NCLN, BOS complex subunit NCLN, Homo sapiens (entries 1 to 236 of 946)

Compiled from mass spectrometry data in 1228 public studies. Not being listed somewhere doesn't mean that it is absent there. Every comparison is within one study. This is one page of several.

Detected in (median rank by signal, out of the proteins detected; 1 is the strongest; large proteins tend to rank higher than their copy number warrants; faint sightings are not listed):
BT12 cells | no. 140 of 2400 (1 study)
NUGC-4 cells | no. 250 of 2300 (1 study)
D283 Med cells | no. 560 of 9600 (1 study)
MKN45 cells | no. 300 of 2400 (1 study)
OV231 cells | no. 530 of 7200 (1 study)
limbal epithelial stem cells | no. 400 of 4100 (1 study)
MUTZ-3 cells | no. 420 of 4200 (1 study)
proximal tubular epithelial cells | no. 520 of 6400 (1 study)
NCI-H929 cells | no. 630 of 8500 (1 study)
OMM2.3 cells | no. 400 of 3300 (1 study)
bladder cancer cell lines | no. 490 of 4900 (1 study)
HBLAK cells | no. 350 of 2400 (1 study)
urothelial tumoroids | no. 450 of 3800 (1 study)
prostate cancer cells | no. 620 of 7100 (3 studies, 300 to 1200)
SaOS-2 cells | no. 630 of 7000 (1 study)
hepatic stellate cells | no. 600 of 6400 (1 study)
SU.86.86 cells | no. 680 of 7900 (1 study)
KYSE-270 cells | no. 690 of 8300 (1 study)
VM-Cub-1 cells | no. 370 of 2400 (1 study)
N/TERT-1 keratinocytes | no. 640 of 6900 (1 study)
TT cells | no. 700 of 8100 (1 study)
exocrine pancreas | no. 600 of 5800 (2 studies, 370 to 830)
iPSC-derived cardioids | no. 550 of 4600 (1 study)
myospheres | no. 410 of 2500 (1 study)
liver sinusoidal endothelial cells | no. 690 of 6800 (1 study)
hESC-derived organoids | no. 710 of 7200 (1 study)
skin tumor | no. 710 of 6500 (1 study)
Flp-In T-REx 293 cells | no. 810 of 8300 (1 study)
HFF-1 cells (Homo sapiens with Human betaherpesvirus 5) | no. 640 of 5100 (1 study)
granulosa cells | no. 580 of 4000 (4 studies, 320 to 660)
cultured cancer cells | no. 840 of 8300 (1 study)
primary hepatocytes | no. 680 of 5400 (2 studies, 340 to 1000)
RMG-1 cells | no. 470 of 2500 (1 study)
HFE145 cells | no. 450 of 2400 (1 study)
PEO1 cells | no. 750 of 6300 (1 study)
LS180 cells | no. 1000 of 11000 (1 study)
1321N1 cells | no. 1000 of 11000 (1 study)
pancreas | no. 580 of 3600 (6 studies, 340 to 1200)
epithelium overlying fibroblastic foci | no. 490 of 2500 (1 study)
SK-MEL-28 cells | no. 830 of 7000 (2 studies, 790 to 870)
urothelial tumor cells | no. 610 of 3700 (1 study)
intestine | no. 520 of 2600 (1 study)
prostate tumor orthograft (Homo sapiens with Mus musculus) | no. 550 of 3000 (1 study)
patient-derived tumoroids | no. 830 of 6600 (1 study)
UM-UC-3 cells | no. 660 of 4100 (2 studies, 580 to 740)
small airway | no. 530 of 2600 (1 study)
jejunal enteroids | no. 850 of 6700 (1 study)
placenta barrier model | no. 880 of 7000 (1 study)
induced hepatocytes | no. 800 of 5900 (1 study)
Huh7 cells (Homo sapiens with SARS coronavirus) | no. 850 of 6500 (1 study)
medulloblastoma tumor | no. 960 of 8300 (1 study)
bone marrow stromal stem cells | no. 650 of 3700 (1 study)
Hs 578T cells | no. 820 of 5800 (1 study)
MFM223 and MDA-MB-231 cells | no. 910 of 6900 (1 study)
NCI-H23 cells | no. 810 of 5400 (2 studies, 700 to 920)
organotypic epidermis | no. 900 of 6700 (1 study)
Panc 10.05 cells | no. 820 of 5500 (1 study)
head and neck squamous cell carcinoma tumor | no. 1100 of 9200 (1 study)
osteoblasts | no. 930 of 7100 (1 study)
pancreatic islets | no. 760 of 4700 (3 studies, 300 to 1900)
IMR-90 cells | no. 970 of 7500 (1 study)
H4 cells | no. 800 of 5100 (1 study)
Huh7 cells (Homo sapiens with MERS coronavirus) | no. 930 of 6900 (1 study)
BT40 cells | no. 770 of 4600 (1 study)
pelvis bone marrow | no. 840 of 5500 (1 study)
valve interstitial cells | no. 990 of 7600 (1 study)
WM239A cells | no. 970 of 7200 (1 study)
bone marrow-derived mesenchymal stromal cells | no. 290 of 650 (1 study)
Purkinje cells | no. 670 of 3400 (1 study)
bile duct | no. 780 of 4600 (1 study)
glioblastoma stem cells | no. 630 of 2900 (2 studies, 490 to 760)
iPSC-derived endothelial cells | no. 960 of 6700 (1 study)
LS1034 cells | no. 1000 of 7900 (1 study)
TIG-3 cells | no. 970 of 6700 (1 study)
DU145 cells | no. 930 of 6200 (2 studies, 400 to 1500)
3D bone model | no. 690 of 3300 (1 study)
OECM-1 cells | no. 980 of 6700 (1 study)
olfactory neuroepithelial cells | no. 650 of 2900 (1 study)
DKFZ-BT40 cells | no. 920 of 5600 (1 study)
rectal cancer | no. 780 of 4000 (1 study)
MDA-MB-435 cells | no. 550 of 2000 (1 study)
bone marrow mesenchymal stem cells | no. 780 of 4000 (3 studies, 470 to 1100)
pelvis | no. 910 of 5400 (1 study)
UPMM3 cells | no. 700 of 3200 (1 study)
HSMM-C3 cells | no. 800 of 4100 (1 study)
HFF cells infected with parasites (Toxoplasma gondii with Homo sapiens) | no. 800 of 4000 (1 study)
JJN-3 cells | no. 1200 of 8400 (1 study)
COR-L24 cells | no. 1200 of 8500 (1 study)
cancer-associated fibroblasts | no. 1000 of 6700 (2 studies, 1000 to 1100)
endothelial cells | no. 660 of 2700 (2 studies, 480 to 830)
fibroblasts | no. 960 of 5700 (6 studies, 580 to 1800)
gastric cancer cell lines | no. 1100 of 7500 (1 study)
induced neurons | no. 980 of 5900 (5 studies, 610 to 2200)
SU-DIPGXIII cells | no. 660 of 2600 (1 study)
adrenal gland | no. 1000 of 6300 (3 studies, 720 to 1300)
UPMM2 cells | no. 710 of 3000 (1 study)
RH36 cells | no. 850 of 4300 (1 study)
pancreatic cancer cells | no. 1000 of 6300 (3 studies, 450 to 1400)
nasal mucosa | no. 830 of 4000 (1 study)
1411H cells | no. 600 of 2100 (1 study)
skull bone marrow | no. 870 of 4300 (1 study)
PSN1 cells | no. 1200 of 8900 (1 study)
perirhinal cortex | no. 930 of 4900 (1 study)
BxPC-3 cells | no. 770 of 3400 (2 studies, 770 to 780)
lung microvascular endothelial cells | no. 910 of 4600 (1 study)
SW1463 cells | no. 1200 of 8600 (1 study)
iPSC-derived cardiac cells | no. 1100 of 6800 (1 study)
CuFi-5 cells | no. 820 of 3700 (1 study)
vertebra bone marrow | no. 1000 of 5400 (1 study)
DKFZ-BT66 cells | no. 1000 of 5700 (1 study)
myoblasts (Homo sapiens with Zika virus) | no. 780 of 3300 (1 study)
intervertebral disc (Homo sapiens with Mycobacterium tuberculosis) | no. 510 of 1400 (1 study)
hTERT-BJ-5ta fibroblasts | no. 660 of 2300 (1 study)
dermal lymphatic endothelial cells | no. 940 of 4600 (1 study)
hepatic progenitor cells | no. 800 of 3400 (1 study)
trophoblast stem cells | no. 1000 of 5200 (2 studies, 980 to 1000)
honeycomb cyst airway | no. 820 of 3500 (1 study)
KM12SM cells | no. 1100 of 6700 (1 study)
brain microvascular endothelial cells | no. 980 of 4900 (5 studies, 790 to 1400)
iPSC-derived neurons | no. 1200 of 6800 (6 studies, 830 to 2500)
induced pluripotent stem cells | no. 1200 of 7200 (19 studies, middle half 920 to 1500)
2-cell embryo | no. 1100 of 6100 (1 study)
C3A cells | no. 830 of 3400 (1 study)
giant cell tumor of bone cells | no. 1200 of 7000 (1 study)
LX-2 cells | no. 1200 of 7300 (2 studies, 660 to 1800)
A673 cells | no. 1100 of 5900 (2 studies, 1000 to 1200)
skull | no. 920 of 4200 (2 studies, 790 to 1100)
articular chondrocytes | no. 1200 of 7200 (1 study)
BPH1 cells | no. 570 of 1600 (1 study)
dentate gyrus | no. 1000 of 4900 (1 study)
liver spheroids | no. 880 of 3700 (2 studies, 800 to 960)
trophectoderm stem cells | no. 800 of 3000 (1 study)
HPNE cells | no. 1000 of 4900 (1 study)
tumor pericytes | no. 1100 of 5600 (1 study)
skin fibroblasts | no. 950 of 4300 (8 studies, middle half 780 to 1100)
jejunal enterocytes | no. 1100 of 6200 (1 study)
germinal vesicle oocytes | no. 1100 of 6000 (1 study)
thoracic aorta | no. 1200 of 6800 (1 study)
colorectal cancer organoids | no. 1200 of 6200 (3 studies, 780 to 1900)
CHLA-266 cells | no. 770 of 2700 (1 study)
GAMG cells | no. 1200 of 7000 (2 studies, 1200 to 1300)
SW1710 cells | no. 750 of 2500 (1 study)
dermal fibroblasts | no. 1100 of 5300 (10 studies, middle half 990 to 1700)
OVCAR-3 cells | no. 1400 of 8700 (2 studies, 770 to 2000)
kidney tubules | no. 1100 of 5000 (1 study)
AGS cells | no. 1100 of 5300 (3 studies, 890 to 2400)
22Rv1 cells | no. 1100 of 5200 (7 studies, 750 to 1300)
ARPE-19 cells | no. 1200 of 6600 (2 studies, 1100 to 1400)
bone marrow plasma cells | no. 1100 of 4900 (2 studies, 480 to 1600)
HMy2.C1R cells | no. 1300 of 7700 (1 study)
Calu-3 cells | no. 1300 of 7400 (2 studies, 1000 to 1500)
Patu-T cells | no. 800 of 2800 (1 study)
ovarian clear cell carcinoma cells | no. 1200 of 6100 (1 study)
cultured adipocytes | no. 1200 of 6000 (1 study)
KM12C cells | no. 1300 of 6800 (1 study)
T-REx-293 cells | no. 1300 of 7100 (2 studies, 1100 to 1400)
hepatocyte-like cells | no. 880 of 3300 (1 study)
glioma stem cells | no. 1300 of 7000 (3 studies, 930 to 1900)
kidney organoids | no. 1000 of 4200 (1 study)
kidney tubular epithelial cells | no. 1500 of 9200 (1 study)
U251 cells | no. 1100 of 5400 (3 studies, 1000 to 1500)
enteroids | no. 1200 of 6300 (1 study)
Kasumi-1 cells | no. 1200 of 5900 (1 study)
monocyte-derived macrophages | no. 1000 of 4300 (9 studies, middle half 1000 to 1200)
PLB-985 cells | no. 1200 of 5900 (1 study)
ME-1 cells | no. 1200 of 5800 (1 study)
SUM159PT cells | no. 1200 of 5600 (6 studies, 750 to 2000)
meibomian gland carcinoma cells | no. 960 of 3800 (1 study)
QBI-293 cells | no. 1300 of 7000 (1 study)
osteosarcoma cells | no. 1300 of 7100 (1 study)
OE33 cells | no. 1100 of 4600 (2 studies, 860 to 1300)
macrophages | no. 950 of 3600 (2 studies, 720 to 1200)
skin dermal-epidermal junction | no. 480 of 920 (1 study)
placental villi (Homo sapiens with Zika virus) | no. 890 of 3200 (1 study)
epidermal keratinocytes | no. 920 of 3400 (2 studies, 590 to 1200)
SK-N-BE(2) cells | no. 1300 of 6600 (2 studies, 1100 to 1500)
jejunal mucosa | no. 1300 of 6400 (1 study)
low-density neutrophils | no. 900 of 3200 (1 study)
Huh7 cells | no. 1300 of 7200 (11 studies, middle half 1100 to 1500)
naive pluripotent stem cells | no. 1000 of 4300 (1 study)
HL-60 cells | no. 1100 of 4600 (6 studies, 620 to 1600)
WI-38 cells | no. 800 of 2500 (1 study)
KM12 cells | no. 1200 of 5500 (2 studies, 1100 to 1200)
A549 cells (Homo sapiens with Human adenovirus C serotype 5) | no. 1200 of 5600 (1 study)
exocrine pancreas parenchyma | no. 800 of 2500 (1 study)
pericytes | no. 1300 of 6500 (1 study)
CD4+ CAR-T cells | no. 1100 of 5100 (1 study)
HCCLM3 cells | no. 1200 of 5800 (1 study)
Tig120 fibroblasts | no. 950 of 3500 (1 study)
amniotic fluid cells | no. 840 of 2700 (1 study)
bronchial epithelial cells (Homo sapiens with Severe acute respiratory syndrome-related coronavirus) | no. 1200 of 5400 (1 study)
dermal microvascular endothelial cells | no. 1300 of 6700 (2 studies, 1100 to 1500)
U-87 MG cells | no. 1200 of 5200 (4 studies, 1000 to 1400)
colon goblet cells | no. 1300 of 6800 (1 study)
pancreatic β-like cell spheroids | no. 800 of 2400 (1 study)
oocytes | no. 720 of 1900 (1 study)
SF188 cells | no. 860 of 2800 (1 study)
astrocytes | no. 1100 of 4800 (2 studies, 1100 to 1200)
BT-474 cells | no. 1400 of 7700 (2 studies, 1400 to 1500)
iPSC-derived podocytes | no. 960 of 3400 (1 study)
trophectoderm-like cells | no. 1500 of 8600 (1 study)
iPSC-derived astrocytes | no. 1400 of 6800 (4 studies, 840 to 1600)
MD55A3 cells | no. 1400 of 7700 (1 study)
fibroblasts (Homo sapiens with Human betaherpesvirus 5) | no. 1400 of 6900 (1 study)
lung adenocarcinoma cells | no. 1400 of 7100 (2 studies, 840 to 2000)
vertebra | no. 1300 of 5700 (1 study)
RPMI-8226 cells | no. 1300 of 6200 (2 studies)
SW480 and SW620 cells | no. 1000 of 3700 (1 study)
HAP1 cells | no. 1400 of 7100 (11 studies, middle half 1000 to 1700)
HEK293T cells (Homo sapiens with Severe acute respiratory syndrome coronavirus 2) | no. 1200 of 5200 (1 study)
AML blasts | no. 1300 of 5800 (2 studies, 1100 to 1400)
MV4-11 cells | no. 1300 of 6300 (6 studies, 970 to 1800)
blood outgrowth endothelial cells | no. 1500 of 8300 (1 study)
brainstem organoids | no. 920 of 3000 (1 study)
HT-1080 cells | no. 1100 of 4600 (4 studies, 900 to 1900)
brain organoids (Homo sapiens with Oropouche virus) | no. 1200 of 5200 (1 study)
SCC13 cells | no. 1100 of 4400 (1 study)
craniopharyngioma | no. 1000 of 3600 (1 study)
skeletal muscle myotubes | no. 1000 of 3400 (2 studies, 630 to 1400)
MO3.13 cells | no. 840 of 2400 (2 studies, 540 to 1100)
Merkel cell carcinoma xenograft tumor (Homo sapiens with Mus musculus) | no. 1800 of 11000 (1 study)
PL-21 cells | no. 1300 of 5700 (1 study)
pancreatic stellate cells | no. 1100 of 4200 (1 study)
intestinal organoid monolayers (Homo sapiens with microbial community) | no. 1400 of 6300 (1 study)
lung alveoli | no. 710 of 1700 (1 study)
NB1 cells | no. 1600 of 8300 (2 studies, 1200 to 1900)
medulloblastoma | no. 1500 of 7700 (2 studies, 930 to 2100)
NCI-H2030 cells | no. 1300 of 5600 (2 studies, 1000 to 1500)
BT-549 cells | no. 1400 of 7000 (3 studies, 920 to 1800)
cardiac fibroblasts | no. 980 of 3200 (2 studies, 960 to 1000)
keratinocytes | no. 1100 of 4100 (6 studies, 830 to 2000)
neural stem cells | no. 1600 of 8400 (2 studies)
mature scar | no. 650 of 1400 (1 study)
acute myeloid leukemia cells | no. 1100 of 4300 (1 study)
Calu-3 cells (Homo sapiens with Severe acute respiratory syndrome coronavirus 2) | no. 1500 of 7400 (4 studies, 1100 to 1800)
UPMD2 cells | no. 980 of 3200 (1 study)